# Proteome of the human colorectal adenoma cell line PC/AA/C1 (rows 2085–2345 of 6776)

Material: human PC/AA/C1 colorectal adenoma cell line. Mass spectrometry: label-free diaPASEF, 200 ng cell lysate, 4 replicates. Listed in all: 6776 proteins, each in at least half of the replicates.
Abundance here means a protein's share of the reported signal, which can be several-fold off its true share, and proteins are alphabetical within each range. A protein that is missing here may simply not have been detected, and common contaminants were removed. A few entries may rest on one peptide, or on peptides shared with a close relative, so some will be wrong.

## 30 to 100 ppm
* AAMDC (Mth938 domain-containing protein) [Q9H7C9]
* AATF (Protein AATF) [Q9NY61]
* ACTR1B (Beta-centractin) [P42025]
* ADD3 (Gamma-adducin) [Q9UEY8]
* ADGRF1 (Adhesion G-protein coupled receptor F1) [Q5T601]
* AGR3 (Anterior gradient protein 3) [Q8TD06]
* AKR1C3 (Aldo-keto reductase family 1 member C3) [P42330]
* AKR1E2 (1,5-anhydro-D-fructose reductase) [Q96JD6]
* ALDOC (Fructose-bisphosphate aldolase C) [P09972]
* ANKRD54 (Ankyrin repeat domain-containing protein 54) [Q6NXT1]
* ANKS4B (Ankyrin repeat and SAM domain-containing protein 4B) [Q8N8V4]
* APOL2 (Apolipoprotein L2) [Q9BQE5]
* ARID1A (AT-rich interactive domain-containing protein 1A) [O14497]
* ARSB (Arylsulfatase B) [P15848]
* ATF7 (Cyclic AMP-dependent transcription factor ATF-7) [P17544]
* ATXN1L (Ataxin-1-like) [P0C7T5]
* B4GAT1 (Beta-1,4-glucuronyltransferase 1) [O43505]
* BABAM1 (BRISC and BRCA1-A complex member 1) [Q9NWV8]
* BAG1 (BAG family molecular chaperone regulator 1) [Q99933]
* BAK1 (Bcl-2 homologous antagonist/killer) [Q16611]
* BCAR1 (Breast cancer anti-estrogen resistance protein 1) [P56945]
* BLVRB (Flavin reductase (NADPH)) [P30043]
* BOLA1 (BolA-like protein 1) [Q9Y3E2]
* BRD8 (Bromodomain-containing protein 8) [Q9H0E9]
* BUB3 (Mitotic checkpoint protein BUB3) [O43684]
* C6orf15 (Uncharacterized protein C6orf15) [Q6UXA7]
* C6orf47 (Uncharacterized protein C6orf47) [O95873]
* CAND1 (Cullin-associated NEDD8-dissociated protein 1) [Q86VP6]
* CAPN1 (Calpain-1 catalytic subunit) [P07384]
* CBR1 (Carbonyl reductase [NADPH] 1) [P16152]
* CCDC50 (Coiled-coil domain-containing protein 50) [Q8IVM0]
* CCDC9B (Coiled-coil domain-containing protein 9B) [Q6ZUT6]
* CD70 (CD70 antigen) [P32970]
* CDC37L1 (Hsp90 co-chaperone Cdc37-like 1) [Q7L3B6]
* CDK11B (Cyclin-dependent kinase 11B) [P21127]
* CDK12 (Cyclin-dependent kinase 12) [Q9NYV4]
* CEMIP2 (Cell surface hyaluronidase CEMIP2) [Q9UHN6]
* CFAP69 (Cilia- and flagella-associated protein 69) [A5D8W1]
* CIC (Protein capicua homolog) [I3L2J0]
* CIZ1 (Cip1-interacting zinc finger protein) [Q9ULV3]
* COLGALT1 (Procollagen galactosyltransferase 1) [Q8NBJ5]
* COMMD10 (COMM domain-containing protein 10) [Q9Y6G5]
* COMMD3 (COMM domain-containing protein 3) [Q9UBI1]
* COPS6 (COP9 signalosome complex subunit 6) [Q7L5N1]
* CPPED1 (Serine/threonine-protein phosphatase CPPED1) [Q9BRF8]
* CRCP (DNA-directed RNA polymerase III subunit RPC9) [O75575]
* CRTAP (Cartilage-associated protein) [O75718]
* CTNNBIP1 (Beta-catenin-interacting protein 1) [Q9NSA3]
* DBN1 (Drebrin) [Q16643]
* DCBLD2 (Discoidin, CUB and LCCL domain-containing protein 2) [Q96PD2]
* DCTD (Deoxycytidylate deaminase) [P32321]
* DDX1 (ATP-dependent RNA helicase DDX1) [Q92499]
* DENR (Density-regulated protein) [O43583]
* DLG1 (Disks large homolog 1) [Q12959]
* DMTN (Dematin) [Q08495]
* DNPEP (Aspartyl aminopeptidase) [Q9ULA0]
* DPP4 (Dipeptidyl peptidase 4) [P27487]
* DSG3 (Desmoglein-3) [P32926]
* EBNA1BP2 (Probable rRNA-processing protein EBP2) [Q99848]
* EGFR (Epidermal growth factor receptor) [P00533]
* EHD4 (EH domain-containing protein 4) [Q9H223]
* EHMT1 (Histone-lysine N-methyltransferase EHMT1) [Q9H9B1]
* EIF1AD (Probable RNA-binding protein EIF1AD) [Q8N9N8]
* EIF3D (Eukaryotic translation initiation factor 3 subunit D) [O15371]
* EIF3I (Eukaryotic translation initiation factor 3 subunit I) [Q13347]
* EIF4A1 (Eukaryotic initiation factor 4A-I) [P60842]
* EMC4 (ER membrane protein complex subunit 4) [Q5J8M3]
* EPN2 (Epsin-2) [O95208]
* EPS8 (Epidermal growth factor receptor kinase substrate 8) [Q12929]
* ERLEC1 (Endoplasmic reticulum lectin 1) [Q96DZ1]
* ESYT1 (Extended synaptotagmin-1) [Q9BSJ8]
* ETV6 (Transcription factor ETV6) [P41212]
* EVPL (Envoplakin) [Q92817]
* FAF2 (FAS-associated factor 2) [Q96CS3]
* FAM89A (Protein FAM89A) [Q96GI7]
* FDPS (Farnesyl pyrophosphate synthase) [P14324]
* FHIT (Bis(5'-adenosyl)-triphosphatase) [P49789]
* FKBP4 (Peptidyl-prolyl cis-trans isomerase FKBP4) [Q02790]
* FKBP7 (Peptidyl-prolyl cis-trans isomerase FKBP7) [Q9Y680]
* FLRT3 (Leucine-rich repeat transmembrane protein FLRT3) [Q9NZU0]
* GABPB1 (GA-binding protein subunit beta-1) [Q06547]
* GALE (UDP-glucose 4-epimerase) [Q14376]
* GATA6 (Transcription factor GATA-6) [Q92908]
* GEMIN7 (Gem-associated protein 7) [Q9H840]
* GINS3 (DNA replication complex GINS protein PSF3) [Q9BRX5]
* GLMP (Glycosylated lysosomal membrane protein) [Q8WWB7]
* GNA11 (Guanine nucleotide-binding protein subunit alpha-11) [P29992]
* GNA13 (Guanine nucleotide-binding protein subunit alpha-13) [Q14344]
* GNAQ (Guanine nucleotide-binding protein G(q) subunit alpha) [P50148]
* GNAS (Guanine nucleotide-binding protein G(s) subunit alpha isoforms XLas) [Q5JWF2]
* GNPTG (N-acetylglucosamine-1-phosphotransferase subunit gamma) [Q9UJJ9]
* GUK1 (Guanylate kinase) [Q16774]
* H1-2 (Histone H1.2) [P16403]
* HDHD5 (Haloacid dehalogenase-like hydrolase domain-containing 5) [Q9BXW7]
* HMGCL (Hydroxymethylglutaryl-CoA lyase, mitochondrial) [P35914]
* HMGN5 (High mobility group nucleosome-binding domain-containing protein 5) [P82970]
* HNRNPUL1 (Heterogeneous nuclear ribonucleoprotein U-like protein 1) [Q9BUJ2]
* HS1BP3 (HCLS1-binding protein 3) [Q53T59]
* HSPA4L (Heat shock 70 kDa protein 4L) [O95757]
* IDE (Insulin-degrading enzyme) [P14735]
* IRF2BP1 (Interferon regulatory factor 2-binding protein 1) [Q8IU81]
* ITGB5 (Integrin beta-5) [P18084]
* JCAD (Junctional cadherin 5-associated protein) [Q9P266]
* JMJD8 (JmjC domain-containing protein 8) [Q96S16]
* JUN (Transcription factor Jun) [P05412]
* JUNB (Transcription factor JunB) [P17275]
* KARS1 (Lysine--tRNA ligase) [Q15046]
* KIAA0040 (Uncharacterized protein KIAA0040) [Q15053]
* KIAA1143 (Uncharacterized protein KIAA1143) [Q96AT1]
* KNSTRN (Small kinetochore-associated protein) [Q9Y448]
* KPNA2 (Importin subunit alpha-1) [P52292]
* LCP1 (Plastin-2) [P13796]
* LMBRD1 (Lysosomal cobalamin transport escort protein LMBD1) [Q9NUN5]
* LPCAT2 (Lysophosphatidylcholine acyltransferase 2) [Q7L5N7]
* LRG1 (Leucine-rich alpha-2-glycoprotein) [P02750]
* LRRC1 (Leucine-rich repeat-containing protein 1) [Q9BTT6]
* LRRC20 (Leucine-rich repeat-containing protein 20) [Q8TCA0]
* LZTS3 (Leucine zipper putative tumor suppressor 3) [O60299]
* MED31 (Mediator of RNA polymerase II transcription subunit 31) [Q9Y3C7]
* MEPCE (7SK snRNA methylphosphate capping enzyme) [Q7L2J0]
* METTL26 (Methyltransferase-like 26) [Q96S19]
* MGME1 (Mitochondrial genome maintenance exonuclease 1) [Q9BQP7]
* MICOS13 (MICOS complex subunit MIC13) [Q5XKP0]
* MMGT1 (ER membrane protein complex subunit 5) [Q8N4V1]
* MMP15 (Matrix metalloproteinase-15) [P51511]
* MPHOSPH6 (M-phase phosphoprotein 6) [Q99547]
* MRPL13 (Large ribosomal subunit protein uL13m) [Q9BYD1]
* MRPL15 (Large ribosomal subunit protein uL15m) [Q9P015]
* MRPL22 (Large ribosomal subunit protein uL22m) [Q9NWU5]
* MRPL30 (Large ribosomal subunit protein uL30m) [Q8TCC3]
* MRPL38 (Large ribosomal subunit protein mL38) [Q96DV4]
* MRPL39 (Large ribosomal subunit protein mL39) [Q9NYK5]
* MRPL40 (Large ribosomal subunit protein mL40) [Q9NQ50]
* MRPS10 (Small ribosomal subunit protein uS10m) [P82664]
* MRPS18B (Small ribosomal subunit protein mS40) [Q9Y676]
* MRPS7 (Small ribosomal subunit protein uS7m) [Q9Y2R9]
* MST1R (Macrophage-stimulating protein receptor) [Q04912]
* MTHFD1 (C-1-tetrahydrofolate synthase, cytoplasmic) [P11586]
* MYO15B (Unconventional myosin-XVB) [Q96JP2]
* MYO1B (Unconventional myosin-Ib) [O43795]
* NCALD (Neurocalcin-delta) [P61601]
* NDUFC2 (NADH dehydrogenase [ubiquinone] 1 subunit C2) [O95298]
* NDUFS5 (NADH dehydrogenase [ubiquinone] iron-sulfur protein 5) [O43920]
* NFKBIB (NF-kappa-B inhibitor beta) [Q15653]
* NIBAN2 (Protein Niban 2) [Q96TA1]
* NIPSNAP1 (Protein NipSnap homolog 1) [Q9BPW8]
* NIPSNAP3A (Protein NipSnap homolog 3A) [Q9UFN0]
* NIT1 (Deaminated glutathione amidase) [Q86X76]
* NMNAT3 (Nicotinamide/nicotinic acid mononucleotide adenylyltransferase 3) [Q96T66]
* NOP10 (H/ACA ribonucleoprotein complex subunit 3) [Q9NPE3]
* NOP16 (Nucleolar protein 16) [Q9Y3C1]
* NT5C (5'(3')-deoxyribonucleotidase, cytosolic type) [Q8TCD5]
* NUDT5 (ADP-sugar pyrophosphatase) [Q9UKK9]
* NUP35 (Nucleoporin NUP35) [Q8NFH5]
* OAT (Ornithine aminotransferase, mitochondrial) [P04181]
* OPA1 (Dynamin-like GTPase OPA1, mitochondrial) [O60313]
* OR4K3 (Olfactory receptor 4K3) [Q96R72]
* OXLD1 (Oxidoreductase-like domain-containing protein 1) [Q5BKU9]
* P4HTM (Transmembrane prolyl 4-hydroxylase) [Q9NXG6]
* PAG1 (Phosphoprotein associated with glycosphingolipid-enriched microdomains 1) [Q9NWQ8]
* PALM2AKAP2 (PALM2-AKAP2 fusion protein) [Q9Y2D5]
* PDCD4 (Programmed cell death protein 4) [Q53EL6]
* PDLIM2 (PDZ and LIM domain protein 2) [Q96JY6]
* PDXK (Pyridoxal kinase) [O00764]
* PIR (Pirin) [O00625]
* PKP3 (Plakophilin-3) [Q9Y446]
* PLSCR3 (Phospholipid scramblase 3) [Q9NRY6]
* PMF1 (Polyamine-modulated factor 1) [Q6P1K2]
* PMPCB (Mitochondrial-processing peptidase subunit beta) [O75439]
* POLDIP2 (Polymerase delta-interacting protein 2) [Q9Y2S7]
* POLR1C (DNA-directed RNA polymerases I and III subunit RPAC1) [O15160]
* POR (NADPH--cytochrome P450 reductase) [P16435]
* POTEI (POTE ankyrin domain family member I) [P0CG38]
* PPID (Peptidyl-prolyl cis-trans isomerase D) [Q08752]
* PPP1R11 (E3 ubiquitin-protein ligase PPP1R11) [O60927]
* PRKAR2A (cAMP-dependent protein kinase type II-alpha regulatory subunit) [P13861]
* PRKRA (Interferon-inducible double-stranded RNA-dependent protein kinase activator A) [O75569]
* PROX1 (Prospero homeobox protein 1) [Q92786]
* PSIP1 (PC4 and SFRS1-interacting protein) [O75475]
* PSMC1 (26S proteasome regulatory subunit 4) [P62191]
* PSMF1 (Proteasome inhibitor PI31 subunit) [Q92530]
* PTPN1 (Tyrosine-protein phosphatase non-receptor type 1) [P18031]
* PTPN12 (Tyrosine-protein phosphatase non-receptor type 12) [Q05209]
* PUF60 (Poly(U)-binding-splicing factor PUF60) [Q9UHX1]
* PYCR1 (Pyrroline-5-carboxylate reductase 1, mitochondrial) [P32322]
* QARS1 (Glutamine--tRNA ligase) [P47897]
* QKI (KH domain-containing RNA-binding protein QKI) [Q96PU8]
* QRICH1 (Transcriptional regulator QRICH1) [Q2TAL8]
* RAB11FIP3 (Rab11 family-interacting protein 3) [O75154]
* RAB21 (Ras-related protein Rab-21) [Q9UL25]
* RAB27B (Ras-related protein Rab-27B) [O00194]
* RAB2A (Ras-related protein Rab-2A) [P61019]
* RAB8B (Ras-related protein Rab-8B) [Q92930]
* RABEP1 (Rab GTPase-binding effector protein 1) [Q15276]
* RDH13 (Retinol dehydrogenase 13) [Q8NBN7]
* REPS1 (RalBP1-associated Eps domain-containing protein 1) [Q96D71]
* RHOC (Rho-related GTP-binding protein RhoC) [P08134]
* RNF128 (E3 ubiquitin-protein ligase RNF128) [Q8TEB7]
* RPL10 (Large ribosomal subunit protein uL16) [P27635]
* RPL28 (Large ribosomal subunit protein eL28) [P46779]
* RPL36A (Large ribosomal subunit protein eL42) [P83881]
* RPL38 (Large ribosomal subunit protein eL38) [P63173]
* RRS1 (Ribosome biogenesis regulatory protein homolog) [Q15050]
* SAMM50 (Sorting and assembly machinery component 50 homolog) [Q9Y512]
* SART1 (U4/U6.U5 tri-snRNP-associated protein 1) [O43290]
* SCOC (Short coiled-coil protein) [A0A0C4DGB0]
* SEC62 (Translocation protein SEC62) [Q99442]
* SF3B1 (Splicing factor 3B subunit 1) [O75533]
* SHROOM3 (Protein Shroom3) [Q8TF72]
* SLC16A1 (Monocarboxylate transporter 1) [P53985]
* SLC25A10 (Solute carrier family 25 member 10) [F6RGN5]
* SLC25A6 (ADP/ATP translocase 3) [P12236]
* SLC39A14 (Metal cation symporter ZIP14) [Q15043]
* SLMAP (Sarcolemmal membrane-associated protein) [Q14BN4]
* SMAP (Small acidic protein) [O00193]
* SMPDL3A (Cyclic GMP-AMP phosphodiesterase SMPDL3A) [Q92484]
* SMPDL3B (Acid sphingomyelinase-like phosphodiesterase 3b) [Q92485]
* SNRNP27 (U4/U6.U5 small nuclear ribonucleoprotein 27 kDa protein) [Q8WVK2]
* SON (Protein SON) [P18583]
* SORL1 (Sortilin-related receptor) [Q92673]
* SOX8 (Transcription factor SOX-8) [P57073]
* SP1 (Transcription factor Sp1) [P08047]
* SRSF5 (Serine/arginine-rich splicing factor 5) [Q13243]
* STAT1 (Signal transducer and activator of transcription 1-alpha/beta) [P42224]
* STEAP3 (Metalloreductase STEAP3) [Q658P3]
* STK26 (Serine/threonine-protein kinase 26) [Q9P289]
* STK39 (STE20/SPS1-related proline-alanine-rich protein kinase) [Q9UEW8]
* STRN3 (Striatin-3) [Q13033]
* STX6 (Syntaxin-6) [O43752]
* STX8 (Syntaxin-8) [Q9UNK0]
* STXBP3 (Syntaxin-binding protein 3) [O00186]
* SUCLG1 (Succinate--CoA ligase [ADP/GDP-forming] subunit alpha, mitochondrial) [P53597]
* SYCP1 (Synaptonemal complex protein 1) [Q15431]
* TAF12 (Transcription initiation factor TFIID subunit 12) [Q16514]
* TFAP4 (Transcription factor AP-4) [Q01664]
* TFEB (Transcription factor EB) [P19484]
* TIAL1 (Nucleolysin TIAR) [Q01085]
* TLE1 (Transducin-like enhancer protein 1) [Q04724]
* TM9SF1 (Transmembrane 9 superfamily member 1) [O15321]
* TMA7 (Translation machinery-associated protein 7) [Q9Y2S6]
* TMED1 (Transmembrane emp24 domain-containing protein 1) [Q13445]
* TMEM184C (Transmembrane protein 184C) [Q9NVA4]
* TMEM43 (Transmembrane protein 43) [Q9BTV4]
* TMEM51 (Transmembrane protein 51) [Q9NW97]
* TMX2 (Thioredoxin-related transmembrane protein 2) [Q9Y320]
* TMX4 (Thioredoxin-related transmembrane protein 4) [Q9H1E5]
* TNFRSF10A (Tumor necrosis factor receptor superfamily member 10A) [O00220]
* TPP2 (Tripeptidyl-peptidase 2) [P29144]
* TSG101 (Tumor susceptibility gene 101 protein) [Q99816]
* TTC17 (Tetratricopeptide repeat protein 17) [Q96AE7]
* TTC9C (Tetratricopeptide repeat protein 9C) [Q8N5M4]
* UBL5 (Ubiquitin-like protein 5) [Q9BZL1]
* UBTD2 (Ubiquitin domain-containing protein 2) [Q8WUN7]
* UCK2 (Uridine-cytidine kinase 2) [Q9BZX2]
* UQCC6 (Ubiquinol-cytochrome c reductase complex assembly factor 6) [Q69YU5]
* VGLL4 (Transcription cofactor vestigial-like protein 4) [Q14135]
* WASH6P (WAS protein family homolog 6) [Q9NQA3]
* WASHC3 (WASH complex subunit 3) [Q9Y3C0]
* WDR33 (pre-mRNA 3' end processing protein WDR33) [Q9C0J8]
* YTHDF2 (YTH domain-containing family protein 2) [Q9Y5A9]
* ZNF830 (Zinc finger protein 830) [Q96NB3]